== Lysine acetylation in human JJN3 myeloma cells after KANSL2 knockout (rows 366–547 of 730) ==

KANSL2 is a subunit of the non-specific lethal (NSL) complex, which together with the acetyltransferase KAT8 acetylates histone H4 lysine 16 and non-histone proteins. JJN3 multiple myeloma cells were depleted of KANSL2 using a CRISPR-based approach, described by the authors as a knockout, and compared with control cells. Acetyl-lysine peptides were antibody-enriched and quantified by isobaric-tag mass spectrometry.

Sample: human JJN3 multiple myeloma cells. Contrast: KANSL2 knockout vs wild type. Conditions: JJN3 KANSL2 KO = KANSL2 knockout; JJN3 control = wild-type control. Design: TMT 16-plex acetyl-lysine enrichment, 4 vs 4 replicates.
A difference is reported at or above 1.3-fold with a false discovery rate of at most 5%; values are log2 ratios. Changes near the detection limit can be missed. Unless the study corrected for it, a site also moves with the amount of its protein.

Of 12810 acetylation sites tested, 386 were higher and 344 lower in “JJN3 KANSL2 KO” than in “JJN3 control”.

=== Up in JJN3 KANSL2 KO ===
gene	site	protein id	name	log2 fold change	same direction in	q
NCOA2	K31	Q15596	Nuclear receptor coactivator 2	+0.6	4/4	0.02
TRIM33	K793	Q9UPN9	E3 ubiquitin-protein ligase TRIM33	+0.6	4/4	0.003
TLE3	K225	Q04726	Transducin-like enhancer protein 3	+0.6	4/4	0.005
PNP	K179	P00491	Purine nucleoside phosphorylase	+0.6	4/4	0.04
UBE2M	K8	P61081	NEDD8-conjugating enzyme Ubc12	+0.6	4/4	0.01
KAT6B	K1199	Q8WYB5	Histone acetyltransferase KAT6B	+0.6	4/4	0.05
CDK13	K566	Q14004	Cyclin-dependent kinase 13	+0.6	4/4	0.003
RPL4	K416	P36578	Large ribosomal subunit protein uL4	+0.5	4/4	0.02
PRRC2C	K2100	Q9Y520	Protein PRRC2C	+0.5	4/4	0.02
NCL	K95	P19338	Nucleolin	+0.5	4/4	0.003
RRBP1	K310	Q9P2E9	Ribosome-binding protein 1	+0.5	4/4	0.05
ARID1A	K1819	O14497	AT-rich interactive domain-containing protein 1A	+0.5	4/4	0.01
ZRANB2	K54	O95218	Zinc finger Ran-binding domain-containing protein 2	+0.5	4/4	0.003
ZBTB33	K474	Q86T24	Transcriptional regulator Kaiso	+0.5	4/4	0.01
AFF4	K759	Q9UHB7	AF4/FMR2 family member 4	+0.5	4/4	0.05
JADE3	K38	Q92613	Protein Jade-3	+0.5	4/4	0.04
NAA30	K102	Q147X3	N-alpha-acetyltransferase 30	+0.5	4/4	0.02
TDP1	K114	Q9NUW8	Tyrosyl-DNA phosphodiesterase 1	+0.5	4/4	0.01
SRSF2	K52	Q01130	Serine/arginine-rich splicing factor 2	+0.5	4/4	0.05
SLTM	K1024	Q9NWH9	SAFB-like transcription modulator	+0.5	4/4	0.01
CUL4B	K55	Q13620	Cullin-4B	+0.5	4/4	0.04
RRP12	K14	Q5JTH9	RRP12-like protein	+0.5	4/4	0.005
TJAP1	K8	Q5JTD0	Tight junction-associated protein 1	+0.5	4/4	0.03
ARID1B	K1126	Q8NFD5	AT-rich interactive domain-containing protein 1B	+0.5	4/4	0.05
PQBP1	K116	O60828	Polyglutamine-binding protein 1	+0.5	4/4	0.02
RBM12	K636	Q9NTZ6	RNA-binding protein 12	+0.5	4/4	0.02
BRPF1	K800	P55201	Peregrin	+0.5	4/4	0.02
NOP16	K151	Q9Y3C1	Nucleolar protein 16	+0.5	4/4	0.02
ANKRD54	K217	Q6NXT1	Ankyrin repeat domain-containing protein 54	+0.5	4/4	0.04
KMT2C	K1766	Q8NEZ4	Histone-lysine N-methyltransferase 2C	+0.5	4/4	0.004
NHERF1	K34	O14745	Na(+)/H(+) exchange regulatory cofactor NHE-RF1	+0.5	4/4	0.03
ARID1B	K1649	Q8NFD5	AT-rich interactive domain-containing protein 1B	+0.5	4/4	0.003
FSIP1	K121	Q8NA03	Fibrous sheath-interacting protein 1	+0.5	4/4	0.01
DLX4	K115	Q92988	Homeobox protein DLX-4	+0.5	4/4	0.003
GNL2	K680	Q13823	Nucleolar GTP-binding protein 2	+0.5	4/4	0.02
LMNA	K97	P02545	Prelamin-A/C	+0.5	4/4	0.03
HMGA1	K18	P17096	High mobility group protein HMG-I/HMG-Y	+0.5	4/4	0.02
SF1	K15	Q15637	Splicing factor 1	+0.5	4/4	0.009
AKAP8L	K257	Q9ULX6	A-kinase anchor protein 8-like	+0.5	4/4	0.004
ACTN4	K323	O43707	Alpha-actinin-4	+0.5	4/4	0.006
SARNP	K119	P82979	SAP domain-containing ribonucleoprotein	+0.5	4/4	0.009
S100A10	K23	P60903	Protein S100-A10	+0.5	4/4	0.005
YTHDC1	K132	Q96MU7	YTH domain-containing protein 1	+0.5	4/4	0.003
SLTM	K803	Q9NWH9	SAFB-like transcription modulator	+0.5	4/4	0.02
TCOF1	K755	Q13428	Treacle protein	+0.5	4/4	0.01
MAML1	K138	Q92585	Mastermind-like protein 1	+0.5	4/4	0.03
SYNRG	K744	Q9UMZ2	Synergin gamma	+0.5	4/4	0.05
NOLC1	K415	Q14978	Nucleolar and coiled-body phosphoprotein 1	+0.5	4/4	0.006
NIPBL	K336	Q6KC79	Nipped-B-like protein	+0.5	4/4	0.007
SUMO2	K11	P61956	Small ubiquitin-related modifier 2	+0.5	4/4	0.003
TRIR	K146	Q9BQ61	Telomerase RNA component interacting RNase	+0.5	4/4	0.02
ARID1A	K1953	O14497	AT-rich interactive domain-containing protein 1A	+0.5	4/4	0.02
KMT2C	K2398	Q8NEZ4	Histone-lysine N-methyltransferase 2C	+0.5	4/4	0.05
WDR43	K75	Q15061	WD repeat-containing protein 43	+0.5	4/4	0.03
KMT2C	K1508	Q8NEZ4	Histone-lysine N-methyltransferase 2C	+0.5	4/4	0.007
NPM1	K223	P06748	Nucleophosmin	+0.5	4/4	0.01
PAK1	K63	Q13153	Non-specific serine/threonine protein kinase	+0.5	4/4	0.003
KMT2D	K3079	O14686	Histone-lysine N-methyltransferase 2D	+0.5	4/4	0.005
ARID1A	K1808	O14497	AT-rich interactive domain-containing protein 1A	+0.5	4/4	0.02
EP300	K291	Q09472	Histone acetyltransferase p300	+0.5	4/4	0.007
GPATCH11	K149	Q8N954	G patch domain-containing protein 11	+0.5	4/4	0.007
NOP58	K221	Q9Y2X3	Nucleolar protein 58	+0.5	4/4	0.04
SMARCC1	K588	Q92922	SWI/SNF complex subunit SMARCC1	+0.5	4/4	0.02
KARS1	K36	Q15046	Lysine--tRNA ligase	+0.5	4/4	0.03
WBP4	K10	O75554	WW domain-binding protein 4	+0.5	4/4	0.02
HUWE1	K988	Q7Z6Z7	E3 ubiquitin-protein ligase HUWE1	+0.5	4/4	0.006
RAPH1	K250	Q70E73	Ras-associated and pleckstrin homology domains-containing protein 1	+0.5	4/4	0.04
SF3B1	K175	O75533	Splicing factor 3B subunit 1	+0.5	4/4	0.01
EHD3	K468	Q9NZN3	EH domain-containing protein 3	+0.5	4/4	0.02
ZNF638	K1477	Q14966	Zinc finger protein 638	+0.5	4/4	0.02
KMT2C	K1271	Q8NEZ4	Histone-lysine N-methyltransferase 2C	+0.5	4/4	0.04
TLE3	K232	Q04726	Transducin-like enhancer protein 3	+0.5	4/4	0.007
MB21D1	K50	A0A7P0TBQ3	Cyclic GMP-AMP synthase	+0.5	4/4	0.02
SUB1	K68	P53999	Activated RNA polymerase II transcriptional coactivator p15	+0.5	4/4	0.01
BRD8	K174	Q9H0E9	Bromodomain-containing protein 8	+0.5	4/4	0.02
DDX5	K33	P17844	Probable ATP-dependent RNA helicase DDX5	+0.5	4/4	0.02
NOP2	K91	P46087	28S rRNA (cytosine(4447)-C(5))-methyltransferase	+0.5	4/4	0.03
DDX31	K160	Q9H8H2	ATP-dependent DNA helicase DDX31	+0.5	4/4	0.005
KAT6A	K350	Q92794	Histone acetyltransferase KAT6A	+0.5	4/4	0.01
SETBP1	K1484	Q9Y6X0	SET-binding protein	+0.5	4/4	0.03
NCL	K109	P19338	Nucleolin	+0.5	4/4	0.01
RRBP1	K240	Q9P2E9	Ribosome-binding protein 1	+0.5	4/4	0.04
PNISR	K431	Q8TF01	Arginine/serine-rich protein PNISR	+0.5	4/4	0.01
HSPA5	K81	P11021	Endoplasmic reticulum chaperone BiP	+0.5	4/4	0.02
NSRP1	K465	Q9H0G5	Nuclear speckle splicing regulatory protein 1	+0.5	4/4	0.01
APIP	K90	Q96GX9	Methylthioribulose-1-phosphate dehydratase	+0.5	4/4	0.03
KRR1	K312	Q13601	KRR1 small subunit processome component homolog	+0.5	4/4	0.04
NCL	K116	P19338	Nucleolin	+0.5	4/4	0.01
SERF2	K47	P84101	Small EDRK-rich factor 2	+0.5	4/4	0.03
GIGYF2	K736	Q6Y7W6	GRB10-interacting GYF protein 2	+0.5	4/4	0.005
BAZ2A	K799	Q9UIF9	Bromodomain adjacent to zinc finger domain protein 2A	+0.5	4/4	0.02

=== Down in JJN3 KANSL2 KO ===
gene name	site	accession	protein name	log2 fold change	same direction in	q
NEB	K7999	P20929	Nebulin	-0.6	4/4	0.03
PPP1CC	K6	P36873	Serine/threonine-protein phosphatase	-0.6	4/4	0.01
DDX1	K461	Q92499	ATP-dependent RNA helicase DDX1	-0.6	4/4	0.009
HMGN1	K95	P05114	Non-histone chromosomal protein HMG-14	-0.6	4/4	0.003
MAP1S	K885	Q66K74	Microtubule-associated protein 1S	-0.6	4/4	0.02
PDHX	K223	O00330	Pyruvate dehydrogenase protein X component, mitochondrial	-0.6	4/4	0.01
SPTLC1	K434	O15269	Serine palmitoyltransferase 1	-0.6	4/4	0.03
NBAS	K1908	A2RRP1	NBAS subunit of NRZ tethering complex	-0.6	4/4	0.02
EXOSC3	K82	Q9NQT5	Exosome complex component RRP40	-0.6	4/4	0.01
HSD17B12	K261	Q53GQ0	Very-long-chain 3-oxoacyl-CoA reductase	-0.6	4/4	0.05
RAB8A	K3	P61006	Ras-related protein Rab-8A	-0.6	4/4	0.04
WDR7	K737	Q9Y4E6	WD repeat-containing protein 7	-0.6	4/4	0.01
SRPRA	K331	P08240	Signal recognition particle receptor subunit alpha	-0.6	4/4	0.01
CSTF3	K685	Q12996	Cleavage stimulation factor subunit 3	-0.6	4/4	0.03
ZFAND6	K204	Q6FIF0	AN1-type zinc finger protein 6	-0.6	4/4	0.006
UBN2	K181	Q6ZU65	Ubinuclein-2	-0.6	4/4	0.01
PGM1	K234	P36871	Phosphoglucomutase-1	-0.6	4/4	0.02
ING4	K148	Q9UNL4	Inhibitor of growth protein 4	-0.6	4/4	0.009
MAP4	K368	P27816	Microtubule-associated protein 4	-0.6	4/4	0.006
PHF20	K818	Q9BVI0	PHD finger protein 20	-0.6	4/4	0.002
LBR	K594	Q14739	Delta(14)-sterol reductase LBR	-0.6	4/4	0.007
NSD3	K790	Q9BZ95	Histone-lysine N-methyltransferase NSD3	-0.6	4/4	0.009
DLD	K143	P09622	Dihydrolipoyl dehydrogenase, mitochondrial	-0.6	4/4	0.007
PSIP1	K201	O75475	PC4 and SFRS1-interacting protein	-0.6	4/4	0.04
NDUFAB1	K97	O14561	Acyl carrier protein, mitochondrial	-0.6	4/4	0.01
TUBB	K58	P07437	Tubulin beta chain	-0.6	4/4	0.003
NEMF	K496	O60524	Ribosome quality control complex subunit NEMF	-0.6	4/4	0.02
MAP4	K847	P27816	Microtubule-associated protein 4	-0.6	4/4	0.01
NONO	K68	Q15233	Non-POU domain-containing octamer-binding protein	-0.6	4/4	0.01
HABP2	K173	Q14520	Factor VII-activating protease	-0.6	4/4	0.01
MYSM1	K213	Q5VVJ2	Histone H2A deubiquitinase MYSM1	-0.6	4/4	0.008
VAPA	K38	Q9P0L0	Vesicle-associated membrane protein-associated protein A	-0.6	4/4	0.03
RNF20	K78	Q5VTR2	E3 ubiquitin-protein ligase BRE1A	-0.6	4/4	0.04
ATAD3B/ATAD3A	K46	Q5T9A4	ATPase family AAA domain-containing protein 3B	-0.6	4/4	0.005
ABCF2	K508	Q9UG63	ATP-binding cassette sub-family F member 2	-0.6	4/4	0.03
LYSMD1	K175	Q96S90	LysM and putative peptidoglycan-binding domain-containing protein 1	-0.6	4/4	0.02
H1-10	K143	Q92522	Histone H1.10	-0.6	4/4	0.03
CUEDC2	K279	Q9H467	CUE domain-containing protein 2	-0.6	4/4	0.02
CDC5L	K782	Q99459	Cell division cycle 5-like protein	-0.6	4/4	0.01
EML4	K112	Q9HC35	Echinoderm microtubule-associated protein-like 4	-0.6	4/4	0.03
HDDC3	K93	Q8N4P3	Guanosine-3',5'-bis(diphosphate) 3'-pyrophosphohydrolase MESH1	-0.6	4/4	0.03
HDAC2	K439	Q92769	Histone deacetylase 2	-0.5	4/4	0.04
MCM9	K1013	Q9NXL9	DNA helicase MCM9	-0.5	4/4	0.006
AHCYL1	K40	O43865	S-adenosylhomocysteine hydrolase-like protein 1	-0.5	4/4	0.003
AP3S1	K41	Q92572	AP-3 complex subunit sigma-1	-0.5	4/4	0.05
DEFB129	K47	Q9H1M3	Beta-defensin 129	-0.5	4/4	0.02
DCAF5	K938	Q96JK2	DDB1- and CUL4-associated factor 5	-0.5	4/4	0.05
MAD2L2	K190	Q9UI95	Mitotic spindle assembly checkpoint protein MAD2B	-0.5	4/4	0.03
PDHX	K218	O00330	Pyruvate dehydrogenase protein X component, mitochondrial	-0.5	4/4	0.02
WIPI2	K223	Q9Y4P8	WD repeat domain phosphoinositide-interacting protein 2	-0.5	4/4	0.003
ATAD5	K25	Q96QE3	ATPase family AAA domain-containing protein 5	-0.5	4/4	0.03
TCEAL3	K99	Q969E4	Transcription elongation factor A protein-like 3	-0.5	4/4	0.01
GSTA5	K84	Q7RTV2	Glutathione S-transferase A5	-0.5	4/4	0.01
DSP	K2451	P15924	Desmoplakin	-0.5	4/4	0.04
CASP7	K38	P55210	Caspase-7	-0.5	4/4	0.03
GCLM	K90	P48507	Glutamate--cysteine ligase regulatory subunit	-0.5	4/4	0.02
NUP133	K825	Q8WUM0	Nuclear pore complex protein Nup133	-0.5	4/4	0.03
BOD1L1	K2910	Q8NFC6	Biorientation of chromosomes in cell division protein 1-like 1	-0.5	4/4	0.02
IKZF1/IKZF3	K273	Q13422	DNA-binding protein Ikaros	-0.5	4/4	0.02
CYB5B	K115	O43169	Cytochrome b5 type B	-0.5	4/4	0.01
BRD3	K657	Q15059	Bromodomain-containing protein 3	-0.5	4/4	0.04
SKA3	K10	Q8IX90	Spindle and kinetochore-associated protein 3	-0.5	4/4	0.005
HJURP	K681	Q8NCD3	Holliday junction recognition protein	-0.5	4/4	0.04
RAD50	K1012	Q92878	DNA repair protein RAD50	-0.5	4/4	0.02
FANCD2	K22	Q9BXW9	Fanconi anemia group D2 protein	-0.5	4/4	0.007
H1-0	K132	P07305	Histone H1.0	-0.5	4/4	0.04
EML4	K170	Q9HC35	Echinoderm microtubule-associated protein-like 4	-0.5	4/4	0.03
SMC5	K548	Q8IY18	Structural maintenance of chromosomes protein 5	-0.5	4/4	0.02
STAT1	K379	P42224	Signal transducer and activator of transcription 1-alpha/beta	-0.5	4/4	0.03
CKAP2	K23	Q8WWK9	Cytoskeleton-associated protein 2	-0.5	4/4	0.03
CAST	K95	P20810	Calpastatin	-0.5	4/4	0.02
PTGES2	K141	Q9H7Z7	Prostaglandin E synthase 2	-0.5	4/4	0.04
IQCB1	K548	Q15051	IQ calmodulin-binding motif-containing protein 1	-0.5	4/4	0.03
CDK5	K33	Q00535	Cyclin-dependent kinase 5	-0.5	4/4	0.02
THYN1	K42	Q9P016	Thymocyte nuclear protein 1	-0.5	4/4	0.02
MACROD1	K206	Q9BQ69	O-acetyl-ADP-ribose deacetylase MACROD1	-0.5	4/4	0.01
DPYD	K315	Q12882	Dihydropyrimidine dehydrogenase [NADP(+)]	-0.5	4/4	0.05
PREB	K126	Q9HCU5	Guanine nucleotide-exchange factor SEC12	-0.5	4/4	0.02
MRGBP	K200	Q9NV56	MRG/MORF4L-binding protein	-0.5	4/4	0.03
EP300	K1006	Q09472	Histone acetyltransferase p300	-0.5	4/4	0.02
KNL1	K830	Q8NG31	Outer kinetochore KNL1 complex subunit KNL1	-0.5	4/4	0.02
HADH	K301	Q16836	Hydroxyacyl-coenzyme A dehydrogenase, mitochondrial	-0.5	4/4	0.02
BRD2	K345	P25440	Bromodomain-containing protein 2	-0.5	4/4	0.01
EXOSC10	K865	Q01780	Exosome complex component 10	-0.5	4/4	0.01
CDK11B/CDK11A	K467	P21127	Cyclin-dependent kinase 11B	-0.5	4/4	0.005
RSBN1	K252	Q5VWQ0	Round spermatid basic protein 1	-0.5	4/4	0.01
C2orf42	K409	Q9NWW7	Uncharacterized protein C2orf42	-0.5	4/4	0.008
TOMM70	K278	O94826	Mitochondrial import receptor subunit TOM70	-0.5	4/4	0.02
PRKDC	K163	P78527	DNA-dependent protein kinase catalytic subunit	-0.5	4/4	0.01
HMGCL	K324	P35914	Hydroxymethylglutaryl-CoA lyase, mitochondrial	-0.5	4/4	0.02
CREBRF	K175	Q8IUR6	CREB3 regulatory factor	-0.5	4/4	0.009